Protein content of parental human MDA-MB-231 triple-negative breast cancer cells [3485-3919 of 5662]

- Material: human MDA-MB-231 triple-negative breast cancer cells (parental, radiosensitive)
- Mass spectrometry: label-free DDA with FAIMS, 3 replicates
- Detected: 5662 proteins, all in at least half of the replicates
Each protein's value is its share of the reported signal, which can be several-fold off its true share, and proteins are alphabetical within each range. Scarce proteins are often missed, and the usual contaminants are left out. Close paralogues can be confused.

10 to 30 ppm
- CERS6
- COMMD2
- CST3
- CTPS2
- DERPC
- DPM3
- EXOC5
- FAM118B
- FZD2
- GOLGA5
- ING5
- INTS3
- MED6
- MGAT1
- MICU1
- MMAB
- MOCS2
- MORC2
- MRPS12
- OGFRL1
- RICTOR
- SLC12A4
- TIMMDC1
- TJAP1
- TMEM115
- TNFRSF12A
- VPS72
- WASHC4
- ZC3H7A

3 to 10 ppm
- AAK1
- ABCB7
- ABHD16A
- ACBD5
- ACOT8
- ACTR10
- ACTR5
- ACYP2
- ADAM10
- AKAP11
- AKAP17A
- ALAS1
- ALG9
- AMFR
- ANK2
- ANKLE2
- APOOL
- ARHGAP12
- ARHGAP5
- ARLN
- ARMC9
- ASS1
- ATF1
- ATG13
- ATM
- ATP2C1
- ATP5MK
- ATP6V0C
- ATP6V0D1
- AURKB
- B4GALT3
- BABAM1
- BACC1
- BBX
- BMS1
- BPNT2
- BRCC3
- BRIP1
- BUB1
- C15orf40
- C17orf75
- C1D
- C1orf174
- C1orf52
- C2CD5
- C3orf38
- CALCOCO2
- CAPN7
- CCDC134
- CCDC85C
- CD274
- CD82
- CDC6
- CDCA7L
- CDIPT
- CENPV
- CGAS
- CHAF1B
- CHML
- CLN6
- CLP1
- CMC1
- CMIP
- CMTM7
- CNOT6L
- COA6
- COG1
- COG3
- COG8
- COX6B1
- COX7C
- CPPED1
- CWC22
- DCTN6
- DDX49
- DDX54
- DENND10
- DERL2
- DGUOK
- DHRS11
- DHX35
- DHX8
- DIS3L
- DMAC1
- DNTTIP1
- DOCK9
- DPH1
- DPH2
- DPH5
- DSCC1
- DSN1
- DTL
- DUSP4
- EARS2
- ECSIT
- EHBP1L1
- EHMT1
- EHMT2
- EIF2AK4
- EIF4E2
- EMC3
- EMC6
- EML3
- ENDOG
- ENG
- ENO3
- ENPP1
- ETNK1
- EXOC1
- FAM111A
- FAM241A
- FAM83G
- FBXL18
- FBXO30
- FDXR
- FERMT1
- FIBP
- FNBP4
- FNDC3A
- FNDC3B
- FOSL2
- FTL
- FUNDC2
- GALNT1
- GALNT3
- GET4
- GFER
- GGH
- GHDC
- GLRX2
- GOLGA7
- GPAA1
- GPRIN1
- GPS2
- GRIPAP1
- GRK2
- GRN
- H3-3A
- HAUS6
- HAUS8
- HDGFL3
- HEATR1
- HEATR6
- HERC5
- HOMER3
- HPF1
- IAH1
- IFIT3
- IFRD2
- IGFBP7
- INPP5F
- INPPL1
- INTS1
- INTS5
- INTS7
- IRS1
- IRS2
- ITPRID2
- IVNS1ABP
- JAGN1
- JMJD1C
- JUP
- KANK2
- KAT7
- KIAA1671
- KIF14
- KIF1C
- KIF22
- KIF3B
- KIFC3
- KNL1
- KRAS
- LDLR
- LENG8
- LGALS8
- LIN54
- LIPA
- LOXL2
- LRBA
- LRRC8C
- LYRM2
- MADD
- MAP3K7
- MAPKAPK2
- MARCHF5
- MBLAC2
- MCAT
- MCCC1
- MED23
- MED30
- MED4
- MEF2D
- MEN1
- METTL1
- METTL16
- MIDEAS
- MINPP1
- MLLT1
- MORC3
- MPC2
- MPDZ
- MPG
- MPLKIP
- MRM1
- MRPL16
- MRPL28
- MRPL32
- MRPL33
- MRPL35
- MRPS14
- MRPS15
- MRPS33
- MT1F
- MTIF2
- MYADM
- MYCBP
- NAF1
- NBAS
- NCAPH2
- NCOA5
- NDRG3
- NDUFB11
- NDUFV2
- NEDD1
- NFATC2
- NKRF
- NME3
- NOA1
- NRBF2
- NSUN6
- NUDT9
- NXN
- NXT2
- OS9
- OSBPL11
- PALS1
- PAXBP1
- PAXX
- PCF11
- PCGF2
- PDCD2
- PEX16
- PFDN1
- PFKFB2
- PGRMC1
- PHLDB1
- PIGO
- PIK3R2
- PKMYT1
- PLEKHO2
- PMS1
- POLB
- POLR2C
- PPIE
- PPIL3
- PPM1B
- PPP1R12C
- PPP2CB
- PPP4R3B
- PRCC
- PRKAB1
- PRKCI
- PRRC2B
- PSMG3
- PTDSS1
- PTDSS2
- PTRHD1
- PTX3
- PWP2
- PXDN
- RAD1
- RAD23A
- RALBP1
- RAP2A
- RBL1
- RBMS1
- RDH14
- RETSAT
- RFT1
- RFX1
- RIOK2
- RMI1
- RNF138
- RPAP1
- RPAP2
- RPL7L1
- RPP25L
- RPTOR
- RSBN1
- RSBN1L
- RUNX1
- RXRB
- RYBP
- S100A9
- SAAL1
- SAC3D1
- SAMD1
- SAR1B
- SCAF1
- SCRN2
- SEC24A
- SEMA7A
- SEPTIN8
- SERINC3
- SETD7
- SGTA
- SH2D4A
- SH3BGRL
- SIL1
- SIPA1
- SLC25A12
- SLC25A19
- SLC2A14
- SLC30A7
- SLC35E1
- SLC39A10
- SMARCAD1
- SMG8
- SMURF2
- SNAPIN
- SORT1
- SPOUT1
- SPRYD7
- SRGAP1
- STAM2
- STIM1
- STK38
- STX3
- STX6
- SUN2
- SYNE2
- SYNJ2
- SYVN1
- TAB1
- TAF7
- TANC1
- TAP1
- TAP2
- TARBP2
- TAX1BP1
- TBC1D2
- TBC1D20
- TCF12
- TCF3
- TFDP1
- TIMELESS
- TIMM10
- TIMM9
- TIPIN
- TMED3
- TMEM106B
- TMEM201
- TMEM205
- TMEM223
- TMEM245
- TMUB2
- TNIP1
- TOM1L1
- TOR1B
- TPMT
- TRAM1
- TRAPPC2L
- TRAPPC3
- TRIM24
- TRIM26
- TRIM32
- TRIP4
- TRMT112
- TRMU
- TRRAP
- TSR3
- TXNDC12
- UBIAD1
- UBR3
- UCKL1
- ULBP2
- UPF3B
- UPP1
- USF2
- USP11
- USP22
- USP4
- USP8
- UTP14A
- UTP18
- VAMP8
- VAV2
- VIPAS39
- VPS16
- VPS18
- VRK2
- VTI1A
- WARS2
- WDR11
- WDR37
- WIPF2
- WRAP53
- WTAP
- XPNPEP3
- XPO6
- YEATS4
- YIPF4
- ZC3H11A
- ZC3HC1
- ZFP36L1
- ZMYND8